== PKS_ER domain-containing protein (ADH1C), Gallus gallus [A0A1D5PN19] ==

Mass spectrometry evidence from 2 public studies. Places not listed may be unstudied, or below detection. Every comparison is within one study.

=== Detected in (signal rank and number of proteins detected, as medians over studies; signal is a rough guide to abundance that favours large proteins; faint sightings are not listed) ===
* liver; rank 130 of 1200 (1 study)

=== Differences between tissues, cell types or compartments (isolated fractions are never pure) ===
* Gallus gallus embryo cells; migrasomes (collagen) vs cell body: 2.6× lower (n=3)
* Gallus gallus embryo cells; migrasomes (trypsin) vs cell body: 3.1× lower (n=2)